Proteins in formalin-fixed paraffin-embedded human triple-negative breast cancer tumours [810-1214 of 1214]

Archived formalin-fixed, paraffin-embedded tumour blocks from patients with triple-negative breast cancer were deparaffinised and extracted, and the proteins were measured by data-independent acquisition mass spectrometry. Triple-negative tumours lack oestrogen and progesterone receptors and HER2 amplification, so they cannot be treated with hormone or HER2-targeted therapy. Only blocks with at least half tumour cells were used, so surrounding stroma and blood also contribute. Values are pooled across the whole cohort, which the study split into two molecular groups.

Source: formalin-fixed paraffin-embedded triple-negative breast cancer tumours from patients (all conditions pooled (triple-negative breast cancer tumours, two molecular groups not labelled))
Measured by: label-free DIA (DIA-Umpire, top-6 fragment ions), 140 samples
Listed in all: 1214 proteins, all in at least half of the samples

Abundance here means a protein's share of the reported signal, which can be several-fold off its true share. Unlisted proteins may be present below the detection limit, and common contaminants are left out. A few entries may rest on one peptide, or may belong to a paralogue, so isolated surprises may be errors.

| Rank | Gene | Description | Abundance (ppm) |
| --- | --- | --- | --- |
| 810 | PSMC2 | 26S proteasome regulatory subunit 7 | 100 |
| 811 | ACTR2 | Actin-related protein 2 | 100 |
| 812 | SOD1 | Superoxide dismutase [Cu-Zn] | 100 |
| 813 | TARDBP | TAR DNA-binding protein 43 | 99 |
| 814 | PLS3 | Plastin-3 | 99 |
| 815 | AOC3 | Amine oxidase [copper-containing] 3 | 99 |
| 816 | MCM7 | DNA replication licensing factor MCM7 | 98 |
| 817 | ADRM1 | Proteasomal ubiquitin receptor ADRM1 | 97 |
| 818 | SARS1 | Serine--tRNA ligase, cytoplasmic | 97 |
| 819 | DYNC1H1 | Cytoplasmic dynein 1 heavy chain 1 | 96 |
| 820 | FH | Fumarate hydratase, mitochondrial | 96 |
| 821 | THEM6 | Protein THEM6 | 96 |
| 822 | PRAF2 | PRA1 family protein 2 | 96 |
| 823 | PSMB9 | Proteasome subunit beta type-9 | 95 |
| 824 | TGM2 | Protein-glutamine gamma-glutamyltransferase 2 | 95 |
| 825 | COMP | Cartilage oligomeric matrix protein | 95 |
| 826 | PPP2R1A | Serine/threonine-protein phosphatase 2A 65 kDa regulatory subunit A alpha isoform | 94 |
| 827 | GSTO1 | Glutathione S-transferase omega-1 | 94 |
| 828 | ACAT1 | Acetyl-CoA acetyltransferase, mitochondrial | 94 |
| 829 | PSMD14 | 26S proteasome non-ATPase regulatory subunit 14 | 94 |
| 830 | PARP1 | Poly [ADP-ribose] polymerase 1 | 93 |
| 831 | AKR1C2 | Aldo-keto reductase family 1 member C2 | 93 |
| 832 | PSMD13 | 26S proteasome non-ATPase regulatory subunit 13 | 92 |
| 833 | PSIP1 | PC4 and SFRS1-interacting protein | 91 |
| 834 | ACOT1 | Acyl-coenzyme A thioesterase 1 | 91 |
| 835 | UBAP2L | Ubiquitin-associated protein 2-like | 91 |
| 836 | VARS1 | Valine--tRNA ligase | 90 |
| 837 | LAMP1 | Lysosome-associated membrane glycoprotein 1 | 90 |
| 838 | ATP5PF | ATP synthase peripheral stalk subunit F6, mitochondrial | 89 |
| 839 | NDUFS3 | NADH dehydrogenase [ubiquinone] iron-sulfur protein 3, mitochondrial | 89 |
| 840 | VAMP8 | Vesicle-associated membrane protein 8 | 89 |
| 841 | CRYZ | Quinone oxidoreductase | 88 |
| 842 | AK3 | GTP:AMP phosphotransferase AK3, mitochondrial | 87 |
| 843 | TXNL1 | Thioredoxin-like protein 1 | 87 |
| 844 | UGDH | UDP-glucose 6-dehydrogenase | 87 |
| 845 | NRAS | GTPase NRas | 87 |
| 846 | GNS | N-acetylglucosamine-6-sulfatase | 86 |
| 847 | OSTF1 | Osteoclast-stimulating factor 1 | 86 |
| 848 | SERPINB6 | Serpin B6 | 86 |
| 849 | C1QC | Complement C1q subcomponent subunit C | 86 |
| 850 | LTA4H | Leukotriene A-4 hydrolase | 85 |
| 851 | BZW2 | eIF5-mimic protein 1 | 85 |
| 852 | NDRG1 | Protein NDRG1 | 85 |
| 853 | ERO1A | ERO1-like protein alpha | 85 |
| 854 | NUDT21 | Cleavage and polyadenylation specificity factor subunit 5 | 85 |
| 855 | RAB25 | Ras-related protein Rab-25 | 85 |
| 856 | WASF2 | Actin-binding protein WASF2 | 85 |
| 857 | MAN2B1 | Lysosomal alpha-mannosidase | 84 |
| 858 | HINT2 | Adenosine 5'-monophosphoramidase HINT2 | 84 |
| 859 | HEBP2 | Heme-binding protein 2 | 84 |
| 860 | TAF15 | TATA-binding protein-associated factor 2N | 84 |
| 861 | SNX12 | Sorting nexin-12 | 83 |
| 862 | CBR3 | Carbonyl reductase [NADPH] 3 | 83 |
| 863 | EMC10 | ER membrane protein complex subunit 10 | 83 |
| 864 | PTAR1 | Protein prenyltransferase alpha subunit repeat-containing protein 1 | 83 |
| 865 | CASP1 | Caspase-1 | 82 |
| 866 | ETHE1 | Persulfide dioxygenase ETHE1, mitochondrial | 82 |
| 867 | IGLL5 | Immunoglobulin lambda-like polypeptide 5 | 81 |
| 868 | ESD | S-formylglutathione hydrolase | 80 |
| 869 | RPS12 | Small ribosomal subunit protein eS12 | 80 |
| 870 | GNB2 | Guanine nucleotide-binding protein G(I)/G(S)/G(T) subunit beta-2 | 79 |
| 871 | ADPRS | ADP-ribosylhydrolase ARH3 | 79 |
| 872 | SF3B2 | Splicing factor 3B subunit 2 | 78 |
| 873 | CD99 | CD99 antigen | 78 |
| 874 | TRAP1 | Heat shock protein 75 kDa, mitochondrial | 78 |
| 875 | ARF4 | ADP-ribosylation factor 4 | 77 |
| 876 | ILDR1 | Immunoglobulin-like domain-containing receptor 1 | 77 |
| 877 | CUTA | Protein CutA | 76 |
| 878 | NENF | Neudesin | 75 |
| 879 | PDCD10 | Programmed cell death protein 10 | 74 |
| 880 | SELENOM | Selenoprotein M | 74 |
| 881 | PDHA1 | Pyruvate dehydrogenase E1 component subunit alpha, somatic form, mitochondrial | 74 |
| 882 | NACA | Nascent polypeptide-associated complex subunit alpha, muscle-specific form | 74 |
| 883 | BUB3 | Mitotic checkpoint protein BUB3 | 73 |
| 884 | ARL8B | ADP-ribosylation factor-like protein 8B | 73 |
| 885 | TMED1 | Transmembrane emp24 domain-containing protein 1 | 72 |
| 886 | TMSB10 | Thymosin beta-10 | 72 |
| 887 | PUF60 | Poly(U)-binding-splicing factor PUF60 | 72 |
| 888 | PMVK | Phosphomevalonate kinase | 71 |
| 889 | RANBP3 | Ran-binding protein 3 | 71 |
| 890 | MFGE8 | Lactadherin | 71 |
| 891 | HSPG2 | Basement membrane-specific heparan sulfate proteoglycan core protein | 70 |
| 892 | F13A1 | Coagulation factor XIII A chain | 70 |
| 893 | ISOC2 | Isochorismatase domain-containing protein 2 | 69 |
| 894 | AK1 | Adenylate kinase isoenzyme 1 | 69 |
| 895 | RHEB | GTP-binding protein Rheb | 69 |
| 896 | PPM1F | Protein phosphatase 1F | 69 |
| 897 | SEC11A | Signal peptidase complex catalytic subunit SEC11A | 69 |
| 898 | ARSA | Arylsulfatase A | 68 |
| 899 | IGKV2D-40 | Immunoglobulin kappa variable 2D-40 | 68 |
| 900 | EIF3L | Eukaryotic translation initiation factor 3 subunit L | 68 |
| 901 | MYH10 | Myosin-10 | 67 |
| 902 | DKC1 | H/ACA ribonucleoprotein complex subunit DKC1 | 67 |
| 903 | PLP2 | Proteolipid protein 2 | 67 |
| 904 | GART | Trifunctional purine biosynthetic protein adenosine-3 | 67 |
| 905 | PDXK | Pyridoxal kinase | 66 |
| 906 | NOLC1 | Nucleolar and coiled-body phosphoprotein 1 | 66 |
| 907 | FARSA | Phenylalanine--tRNA ligase alpha subunit | 65 |
| 908 | SCP2 | Sterol carrier protein 2 | 65 |
| 909 | RAB27A | Ras-related protein Rab-27A | 65 |
| 910 | BOLA2 | BolA-like protein 2 | 65 |
| 911 | PSMD7 | 26S proteasome non-ATPase regulatory subunit 7 | 64 |
| 912 | NCLN | BOS complex subunit NCLN | 64 |
| 913 | CDC42 | Cell division control protein 42 homolog | 63 |
| 914 | MYL9 | Myosin regulatory light polypeptide 9 | 63 |
| 915 | GIMAP4 | GTPase IMAP family member 4 | 62 |
| 916 | CHMP1A | Charged multivesicular body protein 1a | 62 |
| 917 | HNRNPUL2 | Heterogeneous nuclear ribonucleoprotein U-like protein 2 | 62 |
| 918 | APOH | Beta-2-glycoprotein 1 | 62 |
| 919 | SPN | Leukosialin | 62 |
| 920 | MADCAM1 | Mucosal addressin cell adhesion molecule 1 | 62 |
| 921 | PLG | Plasminogen | 62 |
| 922 | ECI1 | Enoyl-CoA delta isomerase 1, mitochondrial | 62 |
| 923 | VPS29 | Vacuolar protein sorting-associated protein 29 | 61 |
| 924 | SYNJ2BP | Synaptojanin-2-binding protein | 61 |
| 925 | CACYBP | Calcyclin-binding protein | 61 |
| 926 | PGD | 6-phosphogluconate dehydrogenase, decarboxylating | 60 |
| 927 | MRPL27 | Large ribosomal subunit protein bL27m | 60 |
| 928 | VDAC1 | Non-selective voltage-gated ion channel VDAC1 | 60 |
| 929 | RNASET2 | Ribonuclease T2 | 60 |
| 930 | ALDH18A1 | Delta-1-pyrroline-5-carboxylate synthase | 60 |
| 931 | AGA | N(4)-(beta-N-acetylglucosaminyl)-L-asparaginase | 59 |
| 932 | IMPDH2 | Inosine-5'-monophosphate dehydrogenase 2 | 59 |
| 933 | HNRNPUL1 | Heterogeneous nuclear ribonucleoprotein U-like protein 1 | 59 |
| 934 | SFXN1 | Sideroflexin-1 | 59 |
| 935 | HCLS1 | Hematopoietic lineage cell-specific protein | 58 |
| 936 | GGT5 | Glutathione hydrolase 5 proenzyme | 58 |
| 937 | ATP6V1F | V-type proton ATPase subunit F | 58 |
| 938 | UBE2L6 | Ubiquitin/ISG15-conjugating enzyme E2 L6 | 58 |
| 939 | IGKC | Immunoglobulin kappa constant | 58 |
| 940 | ESYT1 | Extended synaptotagmin-1 | 58 |
| 941 | HP | Haptoglobin | 58 |
| 942 | HLA-DRB1 | HLA class II histocompatibility antigen, DRB1 beta chain | 57 |
| 943 | DEK | Protein DEK | 57 |
| 944 | RALA | Ras-related protein Ral-A | 57 |
| 945 | PLTP | Phospholipid transfer protein | 57 |
| 946 | LHPP | Phospholysine phosphohistidine inorganic pyrophosphate phosphatase | 56 |
| 947 | MNDA | Myeloid cell nuclear differentiation antigen | 56 |
| 948 | ARCN1 | Coatomer subunit delta | 56 |
| 949 | MRPS17 | Small ribosomal subunit protein uS17m | 56 |
| 950 | RPL32 | Large ribosomal subunit protein eL32 | 56 |
| 951 | TKFC | Triokinase/FMN cyclase | 56 |
| 952 | MAP2K5 | Dual specificity mitogen-activated protein kinase kinase 5 | 56 |
| 953 | PSMB7 | Proteasome subunit beta type-7 | 55 |
| 954 | ASAH1 | Acid ceramidase | 55 |
| 955 | EHD4 | EH domain-containing protein 4 | 55 |
| 956 | FABP5 | Fatty acid-binding protein 5 | 55 |
| 957 | THYN1 | Thymocyte nuclear protein 1 | 55 |
| 958 | TARS1 | Threonine--tRNA ligase 1, cytoplasmic | 54 |
| 959 | RYR2 | Ryanodine receptor 2 | 54 |
| 960 | LMAN2 | Vesicular integral-membrane protein VIP36 | 53 |
| 961 | SRSF10 | Serine/arginine-rich splicing factor 10 | 53 |
| 962 | CAPZA1 | F-actin-capping protein subunit alpha-1 | 53 |
| 963 | ALDH7A1 | Alpha-aminoadipic semialdehyde dehydrogenase | 53 |
| 964 | PDCD5 | Programmed cell death protein 5 | 52 |
| 965 | GYG1 | Glycogenin-1 | 52 |
| 966 | ATP6V1D | V-type proton ATPase subunit D | 52 |
| 967 | EFHD2 | EF-hand domain-containing protein D2 | 52 |
| 968 | SRSF11 | Serine/arginine-rich splicing factor 11 | 52 |
| 969 | COPZ1 | Coatomer subunit zeta-1 | 52 |
| 970 | DNAJB1 | DnaJ homolog subfamily B member 1 | 52 |
| 971 | TOM1 | Target of Myb1 membrane trafficking protein | 52 |
| 972 | FKBP3 | Peptidyl-prolyl cis-trans isomerase FKBP3 | 51 |
| 973 | TRIM28 | Transcription intermediary factor 1-beta | 51 |
| 974 | RTRAF | RNA transcription, translation and transport factor protein | 50 |
| 975 | SERPINA9 | Serpin A9 | 50 |
| 976 | SELENOH | Selenoprotein H | 49 |
| 977 | CA2 | Carbonic anhydrase 2 | 49 |
| 978 | FKBP11 | Peptidyl-prolyl cis-trans isomerase FKBP11 | 49 |
| 979 | HDLBP | Vigilin | 48 |
| 980 | ITGB1 | Integrin beta-1 | 48 |
| 981 | HDAC1 | Histone deacetylase 1 | 48 |
| 982 | PPP1CB | Serine/threonine-protein phosphatase PP1-beta catalytic subunit | 47 |
| 983 | POLR2E | DNA-directed RNA polymerases I, II, and III subunit RPABC1 | 47 |
| 984 | STOML2 | Stomatin-like protein 2, mitochondrial | 47 |
| 985 | COPB2 | Coatomer subunit beta' | 47 |
| 986 | SNRPB2 | U2 small nuclear ribonucleoprotein B'' | 47 |
| 987 | LGALS9 | Galectin-9 | 46 |
| 988 | CRABP1 | Cellular retinoic acid-binding protein 1 | 46 |
| 989 | FAM120A | Constitutive coactivator of PPAR-gamma-like protein 1 | 46 |
| 990 | AARS1 | Alanine--tRNA ligase, cytoplasmic | 45 |
| 991 | SAFB | Scaffold attachment factor B1 | 45 |
| 992 | LSM1 | U6 snRNA-associated Sm-like protein LSm1 | 45 |
| 993 | GLB1 | Beta-galactosidase | 45 |
| 994 | MTHFD1 | C-1-tetrahydrofolate synthase, cytoplasmic | 45 |
| 995 | SF3A1 | Splicing factor 3A subunit 1 | 45 |
| 996 | ATP6V1G1 | V-type proton ATPase subunit G 1 | 44 |
| 997 | ALDH5A1 | Succinate-semialdehyde dehydrogenase, mitochondrial | 44 |
| 998 | CAPRIN1 | Caprin-1 | 44 |
| 999 | RIDA | 2-iminobutanoate/2-iminopropanoate deaminase | 44 |
| 1000 | PSMD4 | 26S proteasome non-ATPase regulatory subunit 4 | 44 |
| 1001 | MRPL23 | Large ribosomal subunit protein uL23m | 44 |
| 1002 | CLTC | Clathrin heavy chain 1 | 44 |
| 1003 | RPN2 | Dolichyl-diphosphooligosaccharide--protein glycosyltransferase subunit 2 | 44 |
| 1004 | ATP5MG | ATP synthase F(0) complex subunit g, mitochondrial | 44 |
| 1005 | FN3KRP | Ketosamine-3-kinase | 44 |
| 1006 | PSPH | Phosphoserine phosphatase | 43 |
| 1007 | MX1 | Interferon-induced GTP-binding protein Mx1 | 43 |
| 1008 | DUSP3 | Dual specificity protein phosphatase 3 | 43 |
| 1009 | GMPPB | Mannose-1-phosphate guanylyltransferase catalytic subunit beta | 42 |
| 1010 | AIFM1 | Apoptosis-inducing factor 1, mitochondrial | 42 |
| 1011 | SNU13 | NHP2-like protein 1 | 42 |
| 1012 | A2M | Alpha-2-macroglobulin | 42 |
| 1013 | PPCS | Phosphopantothenate--cysteine ligase | 42 |
| 1014 | RAB5C | Ras-related protein Rab-5C | 41 |
| 1015 | G3BP2 | Ras GTPase-activating protein-binding protein 2 | 41 |
| 1016 | MAPK3 | Mitogen-activated protein kinase 3 | 41 |
| 1017 | SRRT | Serrate RNA effector molecule homolog | 40 |
| 1018 | SSR3 | Translocon-associated protein subunit gamma | 40 |
| 1019 | GSR | Glutathione reductase, mitochondrial | 40 |
| 1020 | TXN | Thioredoxin | 40 |
| 1021 | SNX2 | Sorting nexin-2 | 40 |
| 1022 | SSB | Lupus La protein | 40 |
| 1023 | C8G | Complement component C8 gamma chain | 39 |
| 1024 | PABPN1 | Polyadenylate-binding protein 2 | 39 |
| 1025 | CSTF2 | Cleavage stimulation factor subunit 2 | 39 |
| 1026 | DRG1 | Developmentally-regulated GTP-binding protein 1 | 39 |
| 1027 | C8orf82 | UPF0598 protein C8orf82 | 39 |
| 1028 | FBLN5 | Fibulin-5 | 39 |
| 1029 | RTN4 | Reticulon-4 | 39 |
| 1030 | TST | Thiosulfate sulfurtransferase | 38 |
| 1031 | MAGT1 | Dolichyl-diphosphooligosaccharide--protein glycosyltransferase subunit MAGT1 | 38 |
| 1032 | GMPPA | Mannose-1-phosphate guanylyltransferase regulatory subunit alpha | 38 |
| 1033 | PURB | Transcriptional regulator protein Pur-beta | 38 |
| 1034 | DUT | Deoxyuridine 5'-triphosphate nucleotidohydrolase, mitochondrial | 38 |
| 1035 | GNG12 | Guanine nucleotide-binding protein G(I)/G(S)/G(O) subunit gamma-12 | 38 |
| 1036 | TBR1 | T-box brain protein 1 | 37 |
| 1037 | ISG15 | Ubiquitin-like protein ISG15 | 37 |
| 1038 | ETFA | Electron transfer flavoprotein subunit alpha, mitochondrial | 37 |
| 1039 | SFXN3 | Sideroflexin-3 | 37 |
| 1040 | COL5A1 | Collagen alpha-1(V) chain | 36 |
| 1041 | PYCARD | Apoptosis-associated speck-like protein containing a CARD | 36 |
| 1042 | SRRM2 | Serine/arginine repetitive matrix protein 2 | 36 |
| 1043 | MRPS34 | Small ribosomal subunit protein mS34 | 35 |
| 1044 | ATP1A1 | Sodium/potassium-transporting ATPase subunit alpha-1 | 35 |
| 1045 | COL4A2 | Collagen alpha-2(IV) chain | 35 |
| 1046 | CNN3 | Calponin-3 | 35 |
| 1047 | SEC61B | Protein transport protein Sec61 subunit beta | 35 |
| 1048 | HDGFL2 | Hepatoma-derived growth factor-related protein 2 | 35 |
| 1049 | RNH1 | Ribonuclease inhibitor | 35 |
| 1050 | NUDCD1 | NudC domain-containing protein 1 | 34 |
| 1051 | PSMC6 | 26S proteasome regulatory subunit 10B | 34 |
| 1052 | PFKL | ATP-dependent 6-phosphofructokinase, liver type | 34 |
| 1053 | SQOR | Sulfide:quinone oxidoreductase, mitochondrial | 34 |
| 1054 | NDUFA5 | NADH dehydrogenase [ubiquinone] 1 alpha subcomplex subunit 5 | 34 |
| 1055 | PGAM5 | Serine/threonine-protein phosphatase PGAM5, mitochondrial | 34 |
| 1056 | MAPRE1 | Microtubule-associated protein RP/EB family member 1 | 34 |
| 1057 | NDUFS6 | NADH dehydrogenase [ubiquinone] iron-sulfur protein 6, mitochondrial | 34 |
| 1058 | FBP1 | Fructose-1,6-bisphosphatase 1 | 33 |
| 1059 | PRKACA | cAMP-dependent protein kinase catalytic subunit alpha | 33 |
| 1060 | HEBP1 | Heme-binding protein 1 | 33 |
| 1061 | BAX | Apoptosis regulator BAX | 33 |
| 1062 | EWSR1 | RNA-binding protein EWS | 32 |
| 1063 | PPP2CB | Serine/threonine-protein phosphatase 2A catalytic subunit beta isoform | 32 |
| 1064 | DTD1 | D-aminoacyl-tRNA deacylase 1 | 32 |
| 1065 | CACNA1A | Voltage-dependent P/Q-type calcium channel subunit alpha-1A | 32 |
| 1066 | B2M | Beta-2-microglobulin | 32 |
| 1067 | SAP18 | Histone deacetylase complex subunit SAP18 | 31 |
| 1068 | XPNPEP1 | Xaa-Pro aminopeptidase 1 | 31 |
| 1069 | APOL2 | Apolipoprotein L2 | 31 |
| 1070 | BTF3 | Transcription factor BTF3 | 31 |
| 1071 | USP39 | Ubiquitin carboxyl-terminal hydrolase 39 | 31 |
| 1072 | RANBP1 | Ran-specific GTPase-activating protein | 31 |
| 1073 | NUDC | Nuclear migration protein nudC | 31 |
| 1074 | PRDX5 | Peroxiredoxin-5, mitochondrial | 31 |
| 1075 | RPL36 | Large ribosomal subunit protein eL36 | 31 |
| 1076 | PYM1 | Partner of Y14 and mago | 31 |
| 1077 | KARS1 | Lysine--tRNA ligase | 31 |
| 1078 | MRPL17 | Large ribosomal subunit protein bL17m | 30 |
| 1079 | ALDOC | Fructose-bisphosphate aldolase C | 30 |
| 1080 | UGGT1 | UDP-glucose:glycoprotein glucosyltransferase 1 | 30 |
| 1081 | CTSS | Cathepsin S | 30 |
| 1082 | HTRA2 | Serine protease HTRA2, mitochondrial | 30 |
| 1083 | SGSH | N-sulphoglucosamine sulphohydrolase | 30 |
| 1084 | LAMTOR1 | Ragulator complex protein LAMTOR1 | 30 |
| 1085 | TFAM | Transcription factor A, mitochondrial | 30 |
| 1086 | LAMTOR5 | Ragulator complex protein LAMTOR5 | 28 |
| 1087 | SEC13 | Protein SEC13 homolog | 28 |
| 1088 | PDCD6IP | Programmed cell death 6-interacting protein | 28 |
| 1089 | BASP1 | Brain acid soluble protein 1 | 28 |
| 1090 | PSMC5 | 26S proteasome regulatory subunit 8 | 27 |
| 1091 | SRP9 | Signal recognition particle 9 kDa protein | 27 |
| 1092 | SUCLG2 | Succinate--CoA ligase [GDP-forming] subunit beta, mitochondrial | 27 |
| 1093 | SUMF2 | Inactive C-alpha-formylglycine-generating enzyme 2 | 27 |
| 1094 | NSUN2 | RNA cytosine C(5)-methyltransferase NSUN2 | 27 |
| 1095 | ELOC | Elongin-C | 27 |
| 1096 | MECP2 | Methyl-CpG-binding protein 2 | 27 |
| 1097 | ACY1 | Aminoacylase-1 | 26 |
| 1098 | CRIP2 | Cysteine-rich protein 2 | 26 |
| 1099 | HADH | Hydroxyacyl-coenzyme A dehydrogenase, mitochondrial | 25 |
| 1100 | VWA1 | von Willebrand factor A domain-containing protein 1 | 25 |
| 1101 | CFD | Complement factor D | 25 |
| 1102 | ALDH1B1 | Aldehyde dehydrogenase X, mitochondrial | 25 |
| 1103 | TOR1AIP1 | Torsin-1A-interacting protein 1 | 24 |
| 1104 | TRMT112 | Multifunctional methyltransferase subunit TRM112-like protein | 24 |
| 1105 | LSM2 | U6 snRNA-associated Sm-like protein LSm2 | 24 |
| 1106 | SLC4A1 | Band 3 anion transport protein | 24 |
| 1107 | MRPL43 | Large ribosomal subunit protein mL43 | 24 |
| 1108 | ALAD | Delta-aminolevulinic acid dehydratase | 24 |
| 1109 | UFL1 | E3 UFM1-protein ligase 1 | 23 |
| 1110 | SEPTIN7 | Septin-7 | 23 |
| 1111 | HMGB3 | High mobility group protein B3 | 23 |
| 1112 | RUVBL1 | RuvB-like 1 | 23 |
| 1113 | STT3A | Dolichyl-diphosphooligosaccharide--protein glycosyltransferase subunit STT3A | 23 |
| 1114 | SPTAN1 | Spectrin alpha chain, non-erythrocytic 1 | 23 |
| 1115 | TSNAX | Translin-associated protein X | 23 |
| 1116 | ENSA | Alpha-endosulfine | 22 |
| 1117 | HLA-DQB1 | HLA class II histocompatibility antigen, DQ beta 1 chain | 22 |
| 1118 | SLC35F6 | Solute carrier family 35 member F6 | 22 |
| 1119 | GPD1 | Glycerol-3-phosphate dehydrogenase [NAD(+)], cytoplasmic | 22 |
| 1120 | ITGB2 | Integrin beta-2 | 22 |
| 1121 | NAXE | NAD(P)H-hydrate epimerase | 22 |
| 1122 | SEPHS1 | Selenide, water dikinase 1 | 21 |
| 1123 | OXSR1 | Serine/threonine-protein kinase OSR1 | 21 |
| 1124 | SDHA | Succinate dehydrogenase [ubiquinone] flavoprotein subunit, mitochondrial | 21 |
| 1125 | ACTR1A | Alpha-centractin | 21 |
| 1126 | F2 | Prothrombin | 21 |
| 1127 | HSBP1 | Heat shock factor-binding protein 1 | 20 |
| 1128 | RLF | Zinc finger protein Rlf | 20 |
| 1129 | LYPLA1 | Acyl-protein thioesterase 1 | 20 |
| 1130 | TMA7 | Translation machinery-associated protein 7 | 20 |
| 1131 | DES | Desmin | 20 |
| 1132 | HMGN1 | Non-histone chromosomal protein HMG-14 | 20 |
| 1133 | DPP3 | Dipeptidyl peptidase 3 | 19 |
| 1134 | ERAP1 | Endoplasmic reticulum aminopeptidase 1 | 19 |
| 1135 | RPL37A | Large ribosomal subunit protein eL43 | 19 |
| 1136 | STX7 | Syntaxin-7 | 19 |
| 1137 | ACSL1 | Long-chain-fatty-acid--CoA ligase 1 | 18 |
| 1138 | IGLV3-21 | Immunoglobulin lambda variable 3-21 | 18 |
| 1139 | PSMC3 | 26S proteasome regulatory subunit 6A | 18 |
| 1140 | TPD52 | Tumor protein D52 | 18 |
| 1141 | TOLLIP | Toll-interacting protein | 18 |
| 1142 | RPA3 | Replication protein A 14 kDa subunit | 18 |
| 1143 | LBP | Lipopolysaccharide-binding protein | 18 |
| 1144 | NDUFV2 | NADH dehydrogenase [ubiquinone] flavoprotein 2, mitochondrial | 17 |
| 1145 | ISOC1 | Isochorismatase domain-containing protein 1 | 17 |
| 1146 | ATMIN | ATM interactor | 17 |
| 1147 | SF3B3 | Splicing factor 3B subunit 3 | 17 |
| 1148 | ILK | Scaffold protein ILK | 17 |
| 1149 | CTTN | Src substrate cortactin | 17 |
| 1150 | VDAC3 | Non-selective voltage-gated ion channel VDAC3 | 17 |
| 1151 | GET3 | ATPase GET3 | 17 |
| 1152 | CKB | Creatine kinase B-type | 16 |
| 1153 | CMPK1 | UMP-CMP kinase | 16 |
| 1154 | PRRC1 | Protein PRRC1 | 16 |
| 1155 | ECHS1 | Enoyl-CoA hydratase, mitochondrial | 16 |
| 1156 | ACADVL | Very long-chain specific acyl-CoA dehydrogenase, mitochondrial | 16 |
| 1157 | ZYX | Zyxin | 16 |
| 1158 | DERL1 | Derlin-1 | 16 |
| 1159 | ACIN1 | Apoptotic chromatin condensation inducer in the nucleus | 15 |
| 1160 | SZRD1 | SUZ RNA-binding domain-containing | 14 |
| 1161 | PAICS | Bifunctional phosphoribosylaminoimidazole carboxylase/phosphoribosylaminoimidazole succinocarboxamide synthetase | 14 |
| 1162 | ARF5 | ADP-ribosylation factor 5 | 14 |
| 1163 | THBS2 | Thrombospondin-2 | 13 |
| 1164 | CNP | 2',3'-cyclic-nucleotide 3'-phosphodiesterase | 12 |
| 1165 | ATP5MF | ATP synthase F(0) complex subunit f, mitochondrial | 12 |
| 1166 | FUS | RNA-binding protein FUS | 12 |
| 1167 | USP14 | Ubiquitin carboxyl-terminal hydrolase 14 | 12 |
| 1168 | AIP | AH receptor-interacting protein | 11 |
| 1169 | PDHB | Pyruvate dehydrogenase E1 component subunit beta, mitochondrial | 11 |
| 1170 | PAXX | Protein PAXX | 11 |
| 1171 | ARF3 | ADP-ribosylation factor 3 | 11 |
| 1172 | TOMM22 | Mitochondrial import receptor subunit TOM22 homolog | 11 |
| 1173 | MOB1B | MOB kinase activator 1B | 10 |
| 1174 | MFSD10 | Major facilitator superfamily domain-containing protein 10 | 10 |
| 1175 | SEPTIN8 | Septin-8 | 10 |
| 1176 | SLC25A11 | Mitochondrial 2-oxoglutarate/malate carrier protein | 10 |
| 1177 | MOGS | Mannosyl-oligosaccharide glucosidase | 10 |
| 1178 | ATP1A3 | Sodium/potassium-transporting ATPase subunit alpha-3 | 9.9 |
| 1179 | HNRNPH1 | Heterogeneous nuclear ribonucleoprotein H | 9.7 |
| 1180 | CCT6B | T-complex protein 1 subunit zeta-2 | 9.7 |
| 1181 | IGHV3-23 | Immunoglobulin heavy variable 3-23 | 9.3 |
| 1182 | PTPN18 | Tyrosine-protein phosphatase non-receptor type 18 | 9.1 |
| 1183 | RPL36AL | Ribosomal protein eL42-like | 9 |
| 1184 | RNASE3 | Eosinophil cationic protein | 8.7 |
| 1185 | EIF3A | Eukaryotic translation initiation factor 3 subunit A | 8.4 |
| 1186 | PSMG2 | Proteasome assembly chaperone 2 | 8.3 |
| 1187 | DDX6 | Probable ATP-dependent RNA helicase DDX6 | 8.1 |
| 1188 | EIF4G1 | Eukaryotic translation initiation factor 4 gamma 1 | 8 |
| 1189 | NDUFB7 | NADH dehydrogenase [ubiquinone] 1 beta subcomplex subunit 7 | 6.6 |
| 1190 | GLOD4 | Glyoxalase domain-containing protein 4 | 6.5 |
| 1191 | GARS1 | Glycine--tRNA ligase | 6.4 |
| 1192 | EFEMP1 | EGF-containing fibulin-like extracellular matrix protein 1 | 6.3 |
| 1193 | API5 | Apoptosis inhibitor 5 | 6.2 |
| 1194 | PLXDC2 | Plexin domain-containing protein 2 | 6.2 |
| 1195 | UROD | Uroporphyrinogen decarboxylase | 5.8 |
| 1196 | HEXA | Beta-hexosaminidase subunit alpha | 5.7 |
| 1197 | PSMD12 | 26S proteasome non-ATPase regulatory subunit 12 | 5.7 |
| 1198 | SRP19 | Signal recognition particle 19 kDa protein | 5.7 |
| 1199 | CKAP4 | Cytoskeleton-associated protein 4 | 5.6 |
| 1200 | HNRNPH2 | Heterogeneous nuclear ribonucleoprotein H2 | 5.5 |
| 1201 | PPP1R7 | Protein phosphatase 1 regulatory subunit 7 | 5.2 |
| 1202 | MRI1 | Methylthioribose-1-phosphate isomerase | 5.1 |
| 1203 | SPR | Sepiapterin reductase | 5.1 |
| 1204 | FERMT3 | Fermitin family homolog 3 | 4.9 |
| 1205 | VAMP3 | Vesicle-associated membrane protein 3 | 4.6 |
| 1206 | SLC25A1 | Tricarboxylate transport protein, mitochondrial | 4.5 |
| 1207 | RBM39 | RNA-binding protein 39 | 4.4 |
| 1208 | SLC25A24 | Mitochondrial adenyl nucleotide antiporter SLC25A24 | 4.4 |
| 1209 | CPSF7 | Cleavage and polyadenylation specificity factor subunit 7 | 4.1 |
| 1210 | NMT1 | Glycylpeptide N-tetradecanoyltransferase 1 | 3.9 |
| 1211 | NDUFA9 | NADH dehydrogenase [ubiquinone] 1 alpha subcomplex subunit 9, mitochondrial | 3.7 |
| 1212 | MORN5 | MORN repeat-containing protein 5 | 3.7 |
| 1213 | NAP1L1 | Nucleosome assembly protein 1-like 1 | 3.7 |
| 1214 | TOMM6 | Mitochondrial import receptor subunit TOM6 homolog | 2.5 |